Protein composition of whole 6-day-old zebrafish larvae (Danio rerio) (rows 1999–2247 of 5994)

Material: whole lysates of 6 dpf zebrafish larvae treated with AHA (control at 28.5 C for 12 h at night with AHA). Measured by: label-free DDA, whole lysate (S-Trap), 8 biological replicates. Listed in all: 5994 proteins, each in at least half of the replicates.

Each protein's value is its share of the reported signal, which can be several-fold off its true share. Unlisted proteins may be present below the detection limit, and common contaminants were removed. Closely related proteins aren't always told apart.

* zgc:77702, 40S ribosomal protein S17 [Q6P6F0] | 35 ppm
* Akp2, Alkaline phosphatase [F1Q5B5] | 35 ppm
* fdx1, Ferredoxin 1 [E7F7J1] | 35 ppm
* si:dkey-46g23.2, Si:dkey-46g23.2 [E7FFZ3] | 35 ppm
* c20orf14, PRP6 homolog [A0A2R8PWG5] | 35 ppm
* acsl3, Acyl-CoA synthetase long chain family member 3b [B0S5C4] | 35 ppm
* inpp5jb, Inositol-polyphosphate 5-phosphatase [E9QIJ6] | 35 ppm
* ube2v2, Ubiquitin-conjugating enzyme E2 variant 2 [Q6PEH5] | 35 ppm
* slc7a8a, Solute carrier family 7 member 8a [E7EXU6] | 35 ppm
* dhrs4, Dehydrogenase/reductase (SDR family) member 4 [A0A2R8Q976] | 35 ppm
* bcap31, Endoplasmic reticulum transmembrane protein [Q8JFW7] | 35 ppm
* zgc:63587, Uncharacterized protein LOC393431 [Q7SY26] | 35 ppm
* wu:fi12h07, Uncharacterized protein LOC550326 precursor [F1R9W6] | 35 ppm
* larp1b, La ribonucleoprotein 1B [F1Q931] | 34 ppm
* fahd2a, Fumarylacetoacetate hydrolase domain-containing 2A [A0A0R4IWE1] | 34 ppm
* zgc:77848, U6 snRNA-associated Sm-like protein LSm4 [Q6P6E4] | 34 ppm
* sh3bgrl, SH3 domain-binding glutamic acid-rich-like protein [Q7T2A8] | 34 ppm
* tnnt2e, Novel slow skeletal troponin T family protein [Q5RIF3] | 34 ppm
* si:dkey-4e7.3, Si:dkey-4e7.3 [B0S739] | 34 ppm
* zgc:92385, Acaa1 protein [Q6GQN6] | 34 ppm
* calb2a, Calretinin [A0A2R8QSU3] | 34 ppm
* anxa1d, Annexin [A0A0G2L5W0] | 34 ppm
* LOC100004951, Fibronectin type-III domain-containing protein [A0A1L1QZS8] | 34 ppm
* lrrc57, Leucine-rich repeat-containing protein 57 [Q6DHL5] | 34 ppm
* timm13, Mitochondrial import inner membrane translocase subunit Tim13 [Q6DGJ3] | 34 ppm
* gnl3, Guanine nucleotide-binding protein-like 3 [F1QGN5] | 34 ppm
* ard1a, ARD1 homolog a, N-acetyltransferase [Q7T3B8] | 34 ppm
* si:dkey-52k20.7, Apolipoprotein D [E7F2R8] | 34 ppm
* pcna, Proliferating cell nuclear antigen [Q9PTP1] | 34 ppm
* zgc:101030, ADP-ribosylation factor 4a [Q6DC20] | 34 ppm
* rgs9, Regulator of G protein-signaling 9a [A0A2R8QUQ1] | 34 ppm
* uroc1, Imidazolonepropionate hydrolase [F1QPT1] | 34 ppm
* si:ch73-44m9.3 [X1WCY9] | 34 ppm
* stra6, Receptor for retinol uptake stra6 [F1RAX4] | 34 ppm
* get3, ATPase GET3 [Q6IQE5] | 34 ppm
* fk22a02, Toll-interacting protein [A0A0R4IZ33] | 34 ppm
* hspb11, Heat shock protein beta-11 [A0A0R4I9A8] | 34 ppm
* Rnp24, Transmembrane emp24 domain trafficking protein 2 [Q7ZW75] | 33 ppm
* adam10, Disintegrin and metalloproteinase domain-containing protein 10 [A0A1D5NT24] | 33 ppm
* gnas, GNAS complex locus [F1QJX7] | 33 ppm
* zmpste24, CAAX prenyl protease [F1QX19] | 33 ppm
* CRBP, Cellular retinol-binding protein type II [Q8UVG6] | 33 ppm
* si:ch211-14g4.2, OCIA domain-containing 2 [Q5RHX2] | 33 ppm
* carm1, Histone-arginine methyltransferase CARM1 [Q6DC04] | 33 ppm
* eif4E-1C, Eukaryotic translation initiation factor 4E family member 1c [B8A6A1] | 33 ppm
* supt6h, Transcription elongation factor SPT6 [Q8UVK2] | 33 ppm
* im:7150907, Cysteinylglycine-S-conjugate dipeptidase [A2BIC6] | 33 ppm
* fc83f08, Serine/threonine-protein phosphatase [F6NMN3] | 33 ppm
* stxbp3, Syntaxin-binding protein 3 [F1QXJ4] | 33 ppm
* LOC109051786, Ubiquitin-conjugating enzyme E2N-like [Q7T3F3] | 33 ppm
* zgc:56092, Phosphatidylinositol transfer protein, beta [F1QRW4] | 33 ppm
* apool, MICOS complex subunit [F1Q7J1] | 33 ppm
* tbc1d24, TBC1 domain family, member 24 [E7FCR8] | 33 ppm
* ndufa6, NADH dehydrogenase [ubiquinone] 1 alpha subcomplex subunit 6 [F1RBK6] | 33 ppm
* im:7145792, Protein phosphatase 6, regulatory subunit 3 [A0A286YB73] | 33 ppm
* im:7162273, 5'-nucleotidase, cytosolic IIb [F1QAK5] | 33 ppm
* rnpc2l, RNA-binding motif protein 39b [Q58ER0] | 33 ppm
* sv2ba, Synaptic vesicle glycoprotein 2Ba [F1Q9Q1] | 33 ppm
* cab39l1, Calcium-binding protein 39,-like 1 [F1QQD3] | 33 ppm
* zgc:100971, Arginyl aminopeptidase (Aminopeptidase B) [Q6DGD8] | 33 ppm
* brd3, Bromodomain-containing 3a [F1QQP6] | 33 ppm
* atp5if1a, ATPase inhibitor A, mitochondrial [A3KNL5] | 33 ppm
* strn3, Striatin, calmodulin-binding protein 3 [F1R1W1] | 33 ppm
* cops3, COP9 signalosome complex subunit 3 [Q6P2U9] | 33 ppm
* alad, Delta-aminolevulinic acid dehydratase [A0A0R4IPV1] | 33 ppm
* pts, 6-pyruvoyl tetrahydrobiopterin synthase [F1QA74] | 33 ppm
* prkcdb, Protein kinase C delta type [E7F4L5] | 33 ppm
* wu:fb06g12, Developmentally-regulated GTP-binding protein 1 [Q7T340] | 33 ppm
* ehd2, EH-domain containing 2 [Q6P3J7] | 33 ppm
* utrn, Utrophin [A0A0H2UKN4] | 33 ppm
* zgc:55671, IST1 homolog [Q7ZVT1] | 33 ppm
* dhrs13a.1, Dehydrogenase/reductase (SDR family) member 13a, tandem duplicate 1 [F6PBQ1] | 33 ppm
* si:ch211-286o17.1, Si:ch211-286o17.1 [A0A0R4IT40] | 32 ppm
* si:zfos-226g1.1, N-acyl-L-amino-acid amidohydrolase [F1QZ04] | 32 ppm
* acot13, Acyl-CoA thioesterase 13 [A0A2R8QNU6] | 32 ppm
* fb60a10, NADPH--cytochrome P450 reductase [F8W4Z6] | 32 ppm
* zgc:64031, Abhydrolase domain-containing 14B [Q7T387] | 32 ppm
* col9a1a, Collagen, type IX, alpha 1a [A0A2R8Q0C8] | 32 ppm
* atp5meb, ATP synthase subunit e, mitochondrial [A2ARG7] | 32 ppm
* bin2, Bridging integrator 2a [A0A0R4IVK5] | 32 ppm
* gstm3, Glutathione transferase [B8JIS5] | 32 ppm
* pafah1b3, Platelet-activating factor acetylhydrolase, isoform Ib, gamma subunit [A0A2R8QMI4] | 32 ppm
* CHUNP6904, V-type proton ATPase proteolipid subunit [F1QSP4] | 32 ppm
* apoeb, Apolipoprotein Eb [O42364] | 32 ppm
* srp72, Signal recognition particle subunit SRP72 [F1QDJ9] | 32 ppm
* rab4b, Ras-related protein Rab-4 [G1K2H7] | 32 ppm
* ppfia3, PTPRF-interacting protein alpha 3 [X1WCJ5] | 32 ppm
* sept9a, Septin 9a [A0A0R4IWY5] | 32 ppm
* lemd1, LEM domain-containing protein 1 [Q6DHI6] | 32 ppm
* akr1b1.2, Aldo-keto reductase family 1, member B1 (aldose reductase), tandem duplicate 2 [Q5RH67] | 32 ppm
* col5a3b, Collagen, type V, alpha 3b [A0A0R4IN07] | 32 ppm
* bphl, Biphenyl hydrolase like [A0A0G2KLD8] | 32 ppm
* vapal, VAMP (vesicle-associated membrane protein)-associated protein A,-like [A8WGM1] | 32 ppm
* zgc:56518, Microsomal glutathione S-transferase 3a [Q7ZUH8] | 32 ppm
* zgc:85632, Integrin beta [Q19U09] | 32 ppm
* LOC107560880, Small monomeric GTPase [F1R684] | 32 ppm
* myl2a, Myosin regulatory light chain 2a [E7FG54] | 32 ppm
* gpd1, Glycerol-3-phosphate dehydrogenase [Q7T3H5] | 32 ppm
* acot9, Acyl-CoA thioesterase 9, tandem duplicate 1 [F1R961] | 32 ppm
* PKC-B, Protein kinase C [A0A2R8QMW2] | 32 ppm
* zgc:85716, Thyroid hormone receptor-associated protein 3b [A0A0R4IWW7] | 32 ppm
* cb343, Procollagen, type IX, alpha 2 [Q1LXU2] | 31 ppm
* maptb, Microtubule-associated protein [E7F9D4] | 31 ppm
* polr2h, DNA-directed RNA polymerases I, II, and III subunit RPABC3 [Q568H8] | 31 ppm
* cb360, Ribosome-binding protein 1a [B8A4D7] | 31 ppm
* zgc:77715, Inorganic diphosphatase [A0A0R4IRJ2] | 31 ppm
* lman1, Lectin, mannose-binding, 1 [A0A2R8Q848] | 31 ppm
* si:dkey-68e16.4, Ornithine--oxo-acid aminotransferase [F8W5L3] | 31 ppm
* si:ch211-140m22.7, ATP synthase peripheral stalk subunit F6 [A0A2R8RW11] | 31 ppm
* abhd10b, AB hydrolase-1 domain-containing protein [A0A2R8QM09] | 31 ppm
* zgc:103715, Aldehyde dehydrogenase [E9QH31] | 31 ppm
* abcb7, Iron-sulfur clusters transporter ABCB7, mitochondrial [E7F6F7] | 31 ppm
* sept7b, Septin [F1QMC3] | 31 ppm
* zgc:158370, GTPase-activating protein (SH3 domain)-binding protein 2 [A1L1U3] | 31 ppm
* cyp2j28, Cytochrome P450 [Q98T96] | 31 ppm
* nae1, NEDD8-activating enzyme E1 regulatory subunit [Q7SXP2] | 31 ppm
* yjefn3, YjeF N-terminal domain-containing 3 [Q1LVI2] | 31 ppm
* myo1d, Unconventional myosin-Id [E7F9L8] | 31 ppm
* zgc:56097, Sf3a2 protein [Q7ZVD4] | 31 ppm
* gps1, G protein pathway suppressor 1 [A0A0R4IHV6] | 31 ppm
* zgc:63561, CDGSH iron sulfur domain 1 [Q6PGY7] | 31 ppm
* fk20d10, Small glutamine-rich tetratricopeptide repeat (TPR)-containing, alpha [Q6NXA1] | 31 ppm
* agxta, Serine--pyruvate aminotransferase [F1QY24] | 31 ppm
* dap1b, Death-associated protein-like 1 homolog [Q9I9N0] | 31 ppm
* hgd, Homogentisate 1,2-dioxygenase [A0A2R8Q7C6] | 31 ppm
* bbof1, Basal body-orientation factor 1 [B8A5A2] | 31 ppm, found in 4 of 8
* aldh8a1, 2-aminomuconic semialdehyde dehydrogenase [Q66I21] | 31 ppm
* si:ch211-79l20.4, Vir-like m6A methyltransferase-associated [A0A0R4IAI1] | 31 ppm
* timm44, Mitochondrial import inner membrane translocase subunit TIM44 [Q1LUQ3] | 31 ppm
* tusc5a, Trafficking regulator of GLUT4 (SLC2A4) 1a [E7F6S5] | 31 ppm
* erc2, ELKS/RAB6-interacting/CAST family member 2 [A0A0R4IGY4] | 31 ppm
* cmasa, N-acylneuraminate cytidylyltransferase A [Q0E671] | 31 ppm
* parp2 [F1QLV3] | 31 ppm
* ogdhb, Oxoglutarate dehydrogenase (succinyl-transferring) [E7EZ05] | 31 ppm
* eif5, Eukaryotic translation initiation factor 5 [A0A2R8QLZ8] | 31 ppm
* retsat, All-trans-retinol 13,14-reductase [Q5BLE8] | 31 ppm
* zgc:63674, Sorbitol dehydrogenase [F1Q713] | 31 ppm
* tma7, Translation machinery-associated protein 7 [Q05AK9] | 31 ppm, found in 7 of 8
* RER1, Protein RER1 [Q6PE45] | 31 ppm
* si:dz79f24.2, Importin subunit alpha [Q8JFT7] | 30 ppm
* zgc:92004, Erythrocyte membrane protein band 4.1-like 3a [Q68EI5] | 30 ppm
* ubqln4, Ubiquilin 4 [F1Q8U2] | 30 ppm
* acy3.2, N-acyl-aromatic-L-amino acid amidohydrolase (carboxylate-forming) B [Q6DHQ3] | 30 ppm
* wu:fe48a12, Nudix (nucleoside diphosphate-linked moiety X)-type motif 5 [Q6IQ66] | 30 ppm
* wu:fa10h07, SWI/SNF-related, matrix-associated, actin-dependent regulator of chromatin, subfamily d, member 1 [Q802C8] | 30 ppm
* ppp6r2a, Protein phosphatase 6, regulatory subunit 2a [A0A2R8PZN4] | 30 ppm
* sult2st2, Sulfotransferase [A0A0R4IT32] | 30 ppm
* tmem30ab, Cell cycle control protein [Q5VSE9] | 30 ppm
* cpt1a, Carnitine O-palmitoyltransferase [Q1MTA9] | 30 ppm
* cspg4, Chondroitin sulfate proteoglycan 4 [E7FCN9] | 30 ppm
* caskin1, CASK-interacting protein 1 [I3ITP1] | 30 ppm
* cdh13, Cadherin 13, H-cadherin (heart) [F1R6D1] | 30 ppm
* znf185, Zinc finger protein 185 with LIM domain [A0A0R4IJP7] | 30 ppm
* wu:fa03a09, Sidoreflexin [Q6NYD2] | 30 ppm
* lrp1ab, Low density lipoprotein receptor-related protein 1Ab [F1QY34] | 30 ppm
* zgc:162153, Sphingosine-1-phosphate lyase 1 [A0A2R8Q3N8] | 30 ppm
* cbsb, Cystathionine beta-synthase [F1QIC0] | 30 ppm
* unm_hu7910, Un-named hu7910 [F1QTN8] | 30 ppm
* gpx1a, Glutathione peroxidase [F6NYT7] | 30 ppm
* pip4k2ab, Phosphatidylinositol-5-phosphate 4-kinase, type II, alpha b [B0UXW0] | 30 ppm
* zgc:86833, 26S proteasome non-ATPase regulatory subunit 4 [Q6IQC6] | 30 ppm
* skic8, Superkiller complex protein 8 [Q6P5M2] | 30 ppm
* LOC100004331, Histidine ammonia-lyase [A4FUP1] | 30 ppm
* prmt5, Protein arginine N-methyltransferase 5 [B0R026] | 30 ppm
* pcmt, Protein-L-isoaspartate O-methyltransferase [Q5RFW4] | 30 ppm
* dsc2l, Desmocollin 2-like protein [F1QSQ0] | 30 ppm
* itgav, Integrin, alpha V [B8JLK8] | 30 ppm
* si:dkey-32e23.4, Si:dkey-32e23.4 [F6P2T1] | 30 ppm
* zgc:77321, Non-specific serine/threonine protein kinase [Q6NWY2] | 30 ppm
* si:dkey-222n6.2, Si:dkey-222n6.2 [F1Q4X3] | 30 ppm
* im:6902906, Caveolin [Q6YLH7] | 30 ppm
* fc54e09 [Q1LX65] | 30 ppm
* sprx, Sushi-repeat-containing protein [Q58ED3] | 30 ppm
* im:7140950, Cullin 4B [F8W428] | 30 ppm
* sfrs3a, Serine and arginine-rich-splicing factor 3a [Q801U3] | 30 ppm
* wu:fd20g12, Nuclear autoantigenic sperm protein (histone-binding) [F1QNE0] | 29 ppm
* fap, Dipeptidyl peptidase 4 [B0R1C4] | 29 ppm
* ndrg1l, N-myc downstream-regulated 1b [F1R8D1] | 29 ppm
* si:dkey-38l12.3, Carboxylic ester hydrolase [Q1LUZ9] | 29 ppm
* LOC122147975, 40S ribosomal protein S27 [Q6PBT1] | 29 ppm, found in 7 of 8
* srp54, Signal recognition particle subunit SRP54 [Q7ZVN5] | 29 ppm
* trrap, Transformation/transcription domain-associated protein [A0A0R4ITC5] | 29 ppm
* sin3ab, SIN3 transcription regulator family member Ab [E7F0R9] | 29 ppm
* vaspb, Vasodilator-stimulated phosphoprotein b [Q1LVK6] | 29 ppm
* bpnt1, Bisphosphate nucleotidase 1 [A0A2R8QN59] | 29 ppm
* Rpl5, Ribosomal protein L5a [Q7ZUI0] | 29 ppm
* zgc:158397, Farnesyltransferase, CAAX box, alpha [A1L1V1] | 29 ppm
* ldhbb, L-lactate dehydrogenase B-B chain [Q6DGK2] | 29 ppm
* LSM3, U6 snRNA-associated Sm-like protein LSm3 [E7EZE6] | 29 ppm
* rnmt, mRNA cap guanine-N(7) methyltransferase [Q1MTD3] | 29 ppm
* cdk5, Cyclin-dependent kinase 5 [Q9DE44] | 29 ppm
* atp1b3, Sodium/potassium-transporting ATPase subunit beta [Q8QHI1] | 29 ppm
* zgc:86896, Actin-related protein 2/3 complex subunit [A9JRP8] | 29 ppm
* upf1, Regulator of nonsense transcripts 1 [F1RCY6] | 29 ppm
* zgc:92194, Nuclear receptor coactivator 5 [Q66HY6] | 29 ppm
* atp2a3, Calcium-transporting ATPase [A0A2R8QJH4] | 29 ppm
* zgc:153284, Uncharacterized protein LOC751696 isoform 2 [F1QH31] | 29 ppm
* fa91d04, Succinate dehydrogenase cytochrome b560 subunit, mitochondrial [B0S5Q2] | 29 ppm
* Calu, Calumenin-B [F1R5E6] | 29 ppm
* sult1st1, Sulfotransferase [B0R137] | 29 ppm
* nup133, Nuclear pore complex protein Nup133 [F1QNV4] | 29 ppm
* ssbp1, Single-stranded DNA-binding protein, mitochondrial [B8A5I7] | 29 ppm
* pelp1, Modulator of non-genomic activity of estrogen receptor [F1RE30] | 29 ppm
* sb:cb578, Neuroplastin a [A4IGC1] | 29 ppm
* cyp2j27, Cytochrome P450, family 2, subfamily AD, polypeptide 3 [Q5TZ78] | 29 ppm
* zc3h7b, Zinc finger CCCH-type-containing 7Bb [E7F4T4] | 29 ppm
* pdc2, Phosducin b [Q5RI07] | 29 ppm
* opn1sw2, Opsin-1, short-wave-sensitive 2 [Q9W6A8] | 29 ppm
* srp68, Signal recognition particle subunit SRP68 [A0A2R8QMV9] | 29 ppm
* canx, Calmegin [Q08BY9] | 29 ppm
* nrd1a, Nardilysin a (N-arginine dibasic convertase) [B0S6B9] | 28 ppm
* rfc4, Replication factor C (activator 1) 4 [A0A0R4IAU3] | 28 ppm
* LOC107585288, Guanine nucleotide-binding protein subunit gamma [Q15KE4] | 28 ppm
* hrpt2, Cell division cycle 73, Paf1/RNA polymerase II complex component, homolog (S. cerevisiae) [X1WHN7] | 28 ppm
* tpd52, Tumor protein D52 [A0A2R8QJH5] | 28 ppm
* rab32a, Ras-related protein Rab [Q6NYQ4] | 28 ppm
* zgc:55809, Serine and arginine-rich-splicing factor 4 [Q802Y1] | 28 ppm
* crp3, Pentaxin [A3KPG5] | 28 ppm
* ppp2r5e2, Serine/threonine protein phosphatase 2A regulatory subunit [Q8AXX6] | 28 ppm
* hddc3, Guanosine-3',5'-bis(diphosphate) 3'-pyrophosphohydrolase MESH1 [F1QM43] | 28 ppm
* gbe1b, 1,4-alpha-glucan branching enzyme [A0A0R4IN76] | 28 ppm
* si:dkey-216e9.4, BAG family molecular chaperone regulator 1 [A5PLC6] | 28 ppm
* fd02e01, Parvin, beta [Q6PC42] | 28 ppm
* sv2bb, Synaptic vesicle glycoprotein 2Bb [X1WCQ3] | 28 ppm
* zgc:158293, LanC lantibiotic synthetase component C-like 2 (bacterial) [F1QHX0] | 28 ppm
* smarcc2, Uncharacterized protein [A0A2R8RV42] | 28 ppm
* gro2, Gro2 protein [B3DGV3] | 28 ppm
* zgc:76996, Transmembrane p24-trafficking protein 7 [F1RAM9] | 28 ppm
* abcg2a, ATP-binding cassette, sub-family G (WHITE), member 2a [A0A0R4IUY7] | 28 ppm
* gsk3a, [Tau protein] kinase [Q9YH61] | 28 ppm
* ppp2r2d, Serine/threonine-protein phosphatase 2A 55 kDa regulatory subunit B [A0A0R4IAE3] | 28 ppm
* zgc:110064, Apolipoprotein Ea [Q503V2] | 28 ppm, found in 4 of 8
* khdrbs2, KH domain-containing, RNA-binding, signal transduction-associated protein 2 [Q08BJ2] | 28 ppm
* LOC107566570, Microtubule-associated protein 1 light chain 3 alpha [Q6NX90] | 28 ppm
* ppp2r5e1, Serine/threonine protein phosphatase 2A regulatory subunit [Q7ZUQ2] | 28 ppm
* si:dkey-16i5.10, Ribosomal L1 domain-containing 1 [F1R8M8] | 28 ppm
* uap1l1, UDP-N-acetylhexosamine pyrophosphorylase-like protein 1 [F1R7J0] | 28 ppm
* syngr3, Synaptogyrin [Q503N6] | 28 ppm
* sdr39u1, Short chain dehydrogenase/reductase family 39U, member 1 [A0A0R4IBT7] | 28 ppm
* ftr82, FinTRIM family, member 82 [A2BFT4] | 28 ppm
* gnai2b, Guanine nucleotide-binding protein (G protein), alpha-inhibiting activity polypeptide 2b [X1WDQ5] | 28 ppm
* pycr3, Pyrroline-5-carboxylate reductase 3 [Q5SPD7] | 28 ppm
* zgc:56072, Synaptosomal-associated protein [A0A2R8RXS8] | 28 ppm
* zgc:56605, Asparagine synthetase [glutamine-hydrolyzing] [A3KQK2] | 28 ppm
* zgc:103675, Cholesteryl ester transfer protein [Q5U3E2] | 28 ppm
* chmp4ba, Charged multivesicular body protein 4Ba [F1R9G6] | 28 ppm
* glod5, Glyoxalase domain-containing protein 5 [Q502D1] | 28 ppm
* zgc:55292, Chromatin target of PRMT1a [Q7ZW44] | 28 ppm
* wu:fd12b08, SAFB-like, transcription modulator [F1Q6F9] | 28 ppm